Mcts1 (Malignant T-cell-amplified sequence 1), Mus musculus

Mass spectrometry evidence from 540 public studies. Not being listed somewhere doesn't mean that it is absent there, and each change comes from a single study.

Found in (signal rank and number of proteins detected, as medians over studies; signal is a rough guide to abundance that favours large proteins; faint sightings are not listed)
midbrain | no. 320 of 5100 (1 study)
small cell lung cancer cells | no. 630 of 5700 (1 study)
lung fibroblasts | no. 850 of 7100 (1 study)
quadriceps muscle | no. 720 of 4700 (2 studies, 390 to 1100)
cultured microglia | no. 980 of 7000 (1 study)
BMA3.1A7 cells | no. 890 of 5500 (1 study)
IMG microglial cells | no. 1100 of 7700 (2 studies, 1000 to 1100)
CD4+ T cells | no. 990 of 6600 (6 studies, 840 to 2000)
bone marrow | no. 1100 of 7600 (2 studies, 770 to 1400)
pancreas | no. 1000 of 7000 (3 studies, 1000 to 1400)
Paneth cells (Mus musculus with Salmonella enterica) | no. 890 of 4600 (1 study)
large intestine | no. 1100 of 7300 (1 study)
soleus muscle | no. 920 of 4600 (4 studies, 830 to 1400)
inhibitory forebrain neurons | no. 840 of 3800 (1 study)
γδT17 cells | no. 1100 of 6100 (1 study)
Paneth cells | no. 970 of 4600 (1 study)
blood progenitor cells | no. 1300 of 8300 (1 study)
primary neurons | no. 1400 of 9200 (1 study)
rectus femoris muscle | no. 760 of 2700 (1 study)
peritoneal macrophages | no. 1200 of 6800 (1 study)
cultured hippocampal neurons | no. 990 of 4400 (1 study)
paw skin | no. 1300 of 6900 (2 studies, 1200 to 1300)
reticulocytes | no. 680 of 2000 (1 study)
muscle-tendon junction | no. 890 of 3400 (1 study)
gonadal adipose tissue | no. 1200 of 6400 (1 study)
hippocampal neurons | no. 1400 of 8000 (1 study)
CD8+ T cells | no. 1300 of 6500 (14 studies, middle half 1100 to 1600)
activated B cells | no. 1400 of 7800 (2 studies, 970 to 1800)
preCFU-E bone marrow progenitors | no. 1100 of 4400 (1 study)
stomach | no. 1400 of 7700 (3 studies, 1300 to 2700)
C2C12 cells | no. 1300 of 6100 (2 studies, 920 to 1600)
microglia | no. 1200 of 5600 (10 studies, middle half 1000 to 1300)
adipose tissue | no. 1300 of 6500 (1 study)
marginal zone B cells | no. 1100 of 4900 (1 study)
splenic marginal zone B cells | no. 1100 of 4900 (1 study)
RAW264.7 cells | no. 1200 of 5300 (3 studies, 1000 to 1200)
BV-2 cells | no. 1300 of 6200 (3 studies, 1100 to 3500)
dorsal root ganglion | no. 1500 of 7900 (3 studies, 1400 to 1500)
Hoxb8-derived macrophages | no. 1200 of 5100 (2 studies, 1100 to 1300)
neuroblastoma tumor | no. 1500 of 8200 (2 studies, 1400 to 1700)
C2C12 myotubes | no. 1100 of 3800 (3 studies, 570 to 4100)
T cells | no. 1400 of 6100 (3 studies, 1200 to 1500)
pancreatic cancer organoids | no. 1200 of 5100 (1 study)
Th2 cells | no. 1500 of 7100 (1 study)
thymus | no. 1600 of 7800 (3 studies, 1300 to 2200)
preMegE bone marrow progenitors | no. 1200 of 4200 (1 study)
corpus callosum | no. 1300 of 5100 (2 studies, 1100 to 1500)
subcutaneous adipose tissue | no. 1400 of 6200 (2 studies, 1400 to 1500)
leukemia stem cells | no. 1400 of 6100 (2 studies, 970 to 1900)
iKras PDAC cells | no. 1300 of 5100 (1 study)
pluripotent stem cells | no. 1600 of 7000 (1 study)
natural killer cells | no. 1300 of 4600 (2 studies, 720 to 1800)
skeletal muscle | no. 1100 of 3500 (14 studies, middle half 980 to 1400)
TtT/GF cells | no. 830 of 2000 (1 study)
LM3 cells | no. 1400 of 5800 (1 study)
pancreatic islets | no. 1600 of 7200 (4 studies, 1100 to 3800)
lacrimal gland | no. 730 of 1500 (1 study)
calvaria | no. 1300 of 4600 (1 study)
brainstem | no. 1400 of 5000 (2 studies, 1300 to 1400)
prostate | no. 1100 of 3100 (2 studies, 900 to 1200)
bone marrow monocytes | no. 1200 of 4100 (1 study)
peripheral nerve | no. 1100 of 2900 (1 study)
immortalized bone marrow-derived macrophages | no. 1200 of 3900 (4 studies, 1100 to 2800)
cerebral cortex | no. 1600 of 6600 (9 studies, middle half 1300 to 1900)
astrocytes | no. 1600 of 6800 (2 studies, 1500 to 1800)
preosteoclasts | no. 1500 of 5600 (1 study)
AML12 cells | no. 1300 of 4100 (3 studies, 1100 to 1500)
cytotoxic T cells | no. 1600 of 6600 (5 studies, 1200 to 1800)
muscle | no. 1200 of 3500 (2 studies, 860 to 1500)
gastrocnemius muscle | no. 1100 of 3100 (6 studies, 530 to 1300)
small intestine | no. 1600 of 6000 (2 studies, 1500 to 1700)
calvarial osteoblasts | no. 1400 of 4800 (1 study)
thalamus | no. 1900 of 8800 (1 study)
left ventricle | no. 1400 of 4900 (4 studies, 790 to 1900)
sciatic nerve | no. 1500 of 5500 (6 studies, 1200 to 1800)
nucleus accumbens | no. 1500 of 5400 (1 study)
mini-oocytes | no. 1600 of 6000 (1 study)
cerebellum | no. 1600 of 6300 (6 studies, 1500 to 2200)
left atrium | no. 1500 of 5300 (2 studies, 1000 to 2000)
cortex | no. 1500 of 5400 (2 studies, 1500 to 1600)
bone marrow-derived macrophages | no. 1700 of 6200 (8 studies, middle half 1400 to 1900)
tenocytes | no. 1700 of 6200 (1 study)
mast cells | no. 1700 of 6600 (1 study)
embryonic fibroblasts | no. 1700 of 6400 (20 studies, middle half 1300 to 2100)
bEnd.3 cells | no. 1600 of 5300 (2 studies, 1500 to 1600)
hippocampus | no. 1500 of 4800 (29 studies, middle half 1200 to 2000)
pelvis | no. 1700 of 6100 (1 study)
hematopoietic progenitor cells | no. 1700 of 6600 (1 study)
head | no. 1600 of 5800 (1 study)
lens fiber cells | no. 1000 of 2300 (1 study)
cortical neurons | no. 1600 of 5200 (8 studies, middle half 1400 to 1700)
splenic red pulp macrophages | no. 1800 of 6400 (1 study)
cortical cultures (Mus musculus with Human alphaherpesvirus 1) | no. 1400 of 4100 (1 study)
right atrium | no. 1600 of 5500 (2 studies, 1000 to 2300)
kidney glomerulus | no. 2100 of 8800 (1 study)
brain | no. 1600 of 5200 (34 studies, middle half 1200 to 2000)
striatum | no. 1700 of 5700 (7 studies, 340 to 3300)
ovary | no. 1900 of 6900 (2 studies, 1400 to 2300)
NIH-3T3 cells | no. 1900 of 6800 (3 studies, 1900 to 3300)
kidney tubules | no. 1800 of 6100 (2 studies, 1700 to 1800)
blood myeloid cells | no. 1800 of 6000 (1 study)
cortical cultures | no. 1500 of 4200 (1 study)
frontal cortex | no. 1400 of 4000 (2 studies, 900 to 2000)
bone marrow inflammatory monocytes | no. 1900 of 6700 (1 study)
spleen | no. 1800 of 6300 (12 studies, middle half 1600 to 2400)
somites | no. 2000 of 7500 (1 study)
spinal cord macrophages | no. 2100 of 8400 (1 study)
J774A.1 cells | no. 1800 of 5900 (1 study)
glomeruli | no. 2300 of 9700 (1 study)
visceral adipose tissue | no. 1900 of 6300 (2 studies, 1700 to 2000)
lymph node T cells | no. 2000 of 7000 (1 study)
heart | no. 1500 of 4200 (23 studies, middle half 1200 to 1700)
T-cell blasts | no. 1500 of 4100 (1 study)
tibialis anterior muscle | no. 1100 of 2000 (3 studies, 540 to 1200)
brown adipose tissue | no. 1600 of 4600 (9 studies, middle half 1400 to 1700)
right ventricle | no. 1700 of 4900 (3 studies, 1300 to 2000)
immortalized macrophages | no. 1700 of 4900 (1 study)
embryonic stem cells | no. 1700 of 5000 (24 studies, middle half 1200 to 2300)
pancreatic epithelial cells | no. 1800 of 5400 (1 study)
cortical neurons (Mus musculus with West Nile virus) | no. 1700 of 4800 (1 study)
glomerulus | no. 1800 of 5300 (2 studies, 1200 to 2400)
liver | no. 1800 of 5200 (70 studies, middle half 1400 to 2100)
embryo head | no. 2100 of 7400 (1 study)
diaphragm | no. 1900 of 6100 (1 study)
macrophages | no. 1900 of 5500 (2 studies, 1200 to 2500)
granulosa cells | no. 1400 of 3200 (1 study)
GT1-7 cells | no. 1500 of 3700 (1 study)
colon | no. 1700 of 4800 (7 studies, 1200 to 2900)
peritoneal exudate cells | no. 1700 of 4700 (1 study)
bone marrow-derived dendritic cells | no. 1400 of 2900 (2 studies, 1100 to 1600)
B cells | no. 2100 of 6800 (2 studies, 1800 to 2300)
naive CD8+ T cells | no. 1700 of 4700 (2 studies, 1400 to 2100)
subcutaneous white adipose tissue | no. 2000 of 6100 (3 studies, 1300 to 3200)
spleen B cells | no. 2000 of 5900 (2 studies, 1700 to 2200)
epididymal white adipose tissue | no. 1900 of 5300 (4 studies, 1200 to 2200)
bone marrow pro/pre-B cells | no. 1700 of 4200 (1 study)
embryonic cerebral cortex | no. 2000 of 6200 (2 studies, 1500 to 2600)
3T3-L1 adipocytes | no. 1200 of 2200 (1 study)
lung neutrophils | no. 1700 of 4000 (2 studies, 1500 to 1800)
late 2-cell embryo | no. 1900 of 5200 (2 studies, 1600 to 2200)
jejunum | no. 1900 of 5400 (3 studies, 1600 to 2100)
neural retina | no. 2100 of 6200 (2 studies, 2000 to 2300)
pre-B cells | no. 1500 of 3100 (1 study)
gonadal white adipocytes | no. 2400 of 7600 (1 study)
alveolar macrophages | no. 1700 of 4000 (1 study)
reprogrammed hepatocytes | no. 1700 of 3800 (1 study)
submandibular gland | no. 1700 of 3900 (1 study)
anterior presomitic mesoderm | no. 2400 of 7500 (1 study)
lung | no. 2100 of 6000 (16 studies, middle half 1300 to 2500)
tendon | no. 1700 of 3600 (1 study)
cardiomyocytes | no. 2100 of 5800 (2 studies, 1900 to 2300)
B16 cells | no. 2100 of 5600 (1 study)
peritoneal mast cells | no. 1900 of 4700 (1 study)
heart left ventricle | no. 1900 of 4600 (2 studies, 1900 to 2000)
MPC3 cells | no. 1400 of 2500 (1 study)
cortico-hippocampal neurons | no. 1800 of 3800 (1 study)
Hoxb8 progenitor cells | no. 2000 of 4800 (1 study)
N9 microglia | no. 2300 of 6300 (1 study)
kidney | no. 2200 of 5900 (16 studies, middle half 1600 to 2600)
prefrontal cortex | no. 2200 of 6200 (3 studies, 1400 to 2600)
hypothalamus | no. 2200 of 6200 (6 studies, 1000 to 3600)
bone marrow-derived dendritic cells (Mus musculus with Murine coronavirus) | no. 1500 of 2600 (1 study)
sublingual gland | no. 1800 of 3900 (1 study)
brain endothelial cells | no. 2000 of 4900 (4 studies, 1400 to 3000)
muscle stem cells | no. 2200 of 5900 (2 studies, 2100 to 2300)
aortic root | no. 1400 of 2400 (1 study)
embryo | no. 2200 of 5400 (2 studies, 1800 to 2500)
hippocampal CA pyramidal cell layer | no. 1800 of 3800 (1 study)
MII oocytes | no. 2100 of 5200 (2 studies, 1900 to 2400)
aorta | no. 2000 of 4400 (3 studies, 1500 to 2000)
naive CD4+ T cells | no. 1600 of 3100 (1 study)
triceps brachii muscle | no. 1300 of 2000 (1 study)
monocytic MDSCs | no. 1300 of 1900 (1 study)
fibroblasts | no. 2400 of 6400 (2 studies, 2200 to 2700)
ventral tegmental area | no. 1700 of 3200 (1 study)
medial prefrontal cortex | no. 1500 of 2400 (1 study)
spinal cord | no. 1800 of 3500 (3 studies, 1500 to 1900)
intestine | no. 2400 of 6000 (4 studies, 1200 to 2700)
fetal liver HSPCs | no. 1900 of 3800 (1 study)
Hoxb8-FL cells | no. 1600 of 2600 (1 study)
skin fibroblasts | no. 2200 of 5400 (1 study)
neocortex | no. 2200 of 5100 (1 study)
CLU177 cells | no. 2000 of 4100 (1 study)
neural progenitor cells | no. 2100 of 4600 (2 studies, 1600 to 2600)
cerebrospinal fluid | no. 1600 of 2800 (1 study)
colon (Mus musculus with Citrobacter rodentium) | no. 2100 of 4700 (1 study)
saliva | no. 1600 of 2700 (1 study)
bone marrow neutrophils | no. 1900 of 3800 (2 studies, 1700 to 2200)
LLC cells | no. 2300 of 5500 (1 study)
lung tumor | no. 2400 of 5500 (1 study)
pulmonary artery smooth muscle cells | no. 1500 of 2200 (1 study)
dentate gyrus granule cell layer | no. 2000 of 3700 (1 study)
late 1-cell embryo | no. 2300 of 5200 (2 studies, 1900 to 2700)
Ba/F3 cells | no. 2000 of 3900 (2 studies, 1600 to 2500)
cecum | no. 2100 of 4200 (1 study)
nucleus pulposus | no. 2100 of 4300 (1 study)
retina | no. 2500 of 5900 (6 studies, 1800 to 3100)
ML-1 cells | no. 2700 of 7000 (1 study)
hepatocytes | no. 2300 of 4900 (4 studies, 680 to 4400)
posterior presomitic mesoderm | no. 2900 of 7400 (1 study)
pancreatic cancer cells | no. 2800 of 7100 (1 study)
thoracic aorta | no. 3000 of 7900 (1 study)
cortical astrocytes | no. 2700 of 6500 (1 study)
blastocyst | no. 2300 of 4400 (3 studies, 2200 to 2600)
testis | no. 3100 of 7800 (4 studies, 2500 to 3300)
MIN6 cells | no. 2600 of 5600 (2 studies, 1400 to 3900)
full-grown oocytes | no. 2400 of 4200 (1 study)
mammary xenograft tumor (Homo sapiens with Mus musculus) | no. 3300 of 8100 (1 study)
cortical GFP-negative cells | no. 2500 of 4700 (1 study)
Hoxb8-derived neutrophils | no. 2300 of 3900 (1 study)
blood basophils | no. 2200 of 3700 (1 study)
dentate gyrus | no. 2600 of 4700 (1 study)
colon epithelial cells | no. 2800 of 5800 (2 studies, 1800 to 3900)
neural stem cells | no. 2400 of 4000 (3 studies, 310 to 3200)
intestinal epithelial cells | no. 3200 of 7300 (1 study)
small intestine epithelium | no. 2600 of 4900 (1 study)
cortical thymic epithelial cells | no. 2100 of 2900 (1 study)
podocytes | no. 2800 of 5500 (2 studies, 2200 to 3400)
proximal colon | no. 3000 of 5900 (1 study)
synovial fluid cells | no. 2200 of 3100 (1 study)
retinal progenitor cells | no. 2700 of 4700 (1 study)
CGR8 cells | no. 3000 of 6000 (1 study)
Th17 cells | no. 2600 of 4600 (2 studies, 1300 to 4000)
Hepa 1-6 cells | no. 3100 of 6100 (2 studies, 2100 to 4100)
distal colon | no. 3100 of 6000 (1 study)
cardiac outflow tract | no. 3100 of 6200 (1 study)
MH22a cells | no. 3200 of 6300 (1 study)
ileum | no. 3200 of 6100 (1 study)
B16-F10 cells | no. 3600 of 7400 (1 study)
NSC-34 cells | no. 3500 of 6300 (1 study)
gastric epithelial cells | no. 2900 of 4400 (1 study)
MutuDC cells | no. 3600 of 6400 (1 study)
spinal cord stem cell cultures | no. 3200 of 4900 (1 study)
lung adenocarcinoma cells | no. 3400 of 5500 (1 study)
gastruloids | no. 3400 of 5000 (1 study)
forebrain excitatory neurons | no. 3200 of 4700 (1 study)
spinal cord neural stem cells | no. 3800 of 5400 (1 study)
hepatoma cells | no. 5400 of 8600 (1 study)

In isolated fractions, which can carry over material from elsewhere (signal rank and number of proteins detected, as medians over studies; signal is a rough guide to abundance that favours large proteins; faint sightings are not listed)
skeletal muscle, myofibrillar fraction | no. 58 of 1100 (1 study)
blood plasma, extracellular vesicles | no. 120 of 1500 (1 study)
cortical neuron neurites, neurites | no. 310 of 4500 (1 study)
skeletal muscle, soluble fraction | no. 530 of 3100 (1 study)
embryonic stem cells, nucleus | no. 720 of 5400 (2 studies, 700 to 740)
MC38 cells, culture medium | no. 420 of 1800 (1 study)
cortical neuron soma, soma | no. 810 of 5800 (1 study)
C2C12 cells, cytoplasm | no. 890 of 6900 (1 study)
bone marrow, cytoplasm | no. 1000 of 7300 (1 study)
liver, nuclear extract | no. 1100 of 6500 (1 study)
hippocampus, P2 membrane fraction | no. 790 of 2900 (1 study)
embryonic stem cells, nuclear extract | no. 940 of 3800 (1 study)
mesothelial cells, cytosol | no. 990 of 4200 (1 study)
bone marrow neutrophils, neutrophil extracellular traps | no. 1100 of 4600 (1 study)
lung, nuclear extract | no. 1400 of 7400 (1 study)
small intestinal epithelial cells, cytosol | no. 1200 of 4900 (1 study)
liver, cytoplasm | no. 1400 of 6600 (1 study)
hippocampus, cytosol | no. 1600 of 7800 (1 study)
cerebral cortex, cytosol | no. 1700 of 8200 (1 study)
cerebral cortex, synaptoneurosomes | no. 1800 of 8600 (1 study)
cerebral cortex, synaptosomes | no. 2000 of 8100 (1 study)
bone marrow, membranes | no. 2100 of 8500 (1 study)
hippocampus, synaptosomes | no. 2100 of 8100 (1 study)
kidney, nuclear extract | no. 2000 of 7200 (1 study)

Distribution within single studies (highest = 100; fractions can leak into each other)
muscle-tendon junction 100, skeletal muscle 67, tendon 37
skeletal muscle 100, brain 67, bone marrow 65, spleen 60, down to small intestine 34

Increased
GATA-2 -77 enhancer mutant vs wild type, in FACS-sorted blood progenitor cells from mice: 1.6x (n=3)
NPLC0393 vs no NPLC0393, both with CCl4, in liver of male C57BL/6 mice: 1.6x (n=3)
IgE and IL-4 vs untreated, in cultured primary mouse mast cells: 2x (n=4)
4F mini-oocytes (day 21) vs in vivo fully grown oocytes, in oocyte-like cells (mini-oocytes) induced in culture from mouse embryonic stem cells vs fully grown oocytes collected from ovaries of mice: 2.9x (n=3)
postnatal day 15 vs day 10, in oocytes isolated from mouse ovaries: 2.4x (n=6)
high-fat diet vs control diet, in visceral white adipose tissue of adult male C57BL/6 mice: 2.1x (n=6)

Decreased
wild-type C. rodentium-attached cells (6 dpi) vs uninfected, in EpCAM+ colonic epithelial cells sorted from distal colon of C57BL/6 mice: 2.1x (n=3)
CRM12 C. rodentium-attached cells (6 dpi) vs uninfected, in EpCAM+ colonic epithelial cells sorted from distal colon of C57BL/6 mice: 2.2x (n=3)
CYLD-deficient vs wild-type, day 3 of reprogramming, in mouse embryonic fibroblasts and early iPSC colonies during reprogramming with Yamanaka factors: 1.6x (n=3)
CYLD-deficient vs wild-type, day 4 of reprogramming, in mouse embryonic fibroblasts and early iPSC colonies during reprogramming with Yamanaka factors: 2x (n=3)
COX10 knockout vs wild type, in gastrocnemius muscle of adult male mice: 1.6x (n=3)
48 h vs 0 h, in mouse embryonic stem cell-derived gastruloids: 1.8x (n=3)
CCl4 vs olive oil control, in liver of male C57BL/6 mice: 1.5x (n=3)
Ndufs4 knockout vs non-targeting control, in allograft tumors of mouse melanoma cells grown in C57BL/6 mice: 1.3x (n=4)
cycloheximide vs control, in mouse NIH/3T3 fibroblasts: 2.4x (n=4)
postnatal day 5 vs day 2, in oocytes isolated from mouse ovaries: 2x (n=6)

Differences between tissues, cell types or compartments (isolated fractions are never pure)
MoVes vs large EVs, in extracellular vesicles from mouse 4T1 breast cancer cells: 2.4x lower (n=3)
brain capillary fraction vs whole brain lysate, in Mus musculus: 2.6x lower (n=4)
isolated brain endothelial cells vs full brain tissue, in Mus musculus: 2.4x lower (n=4)
dorsal spinal cord vs dorsal root ganglia, in Mus musculus: 1.5x higher (n=6)
kidney vs liver, ZT4, in Mus musculus nuclear extract: 2.4x lower (n=3)
kidney vs liver, ZT7, in Mus musculus nuclear extract: 1.9x lower (n=3)
nucleus vs whole cell input, in mouse neural stem cells: 1.8x higher (n=4)
right atrium vs right ventricle, in heart tissue of mice: 1.7x lower (n=3)
tendon vs muscle-tendon junction, in soleus muscle of mice, dissected into parts: 2.9x lower (n=4)
thymus vs spleen, in Mus musculus: 1.6x lower (n=3)

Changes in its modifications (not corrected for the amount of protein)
Y124 phosphotyrosine (Q9DB27): Fgfr2 lacking exon 18 vs full-length Fgfr2, in mouse NMuMG mammary epithelial cells stably expressing the indicated construct: 8.3x higher (n=3)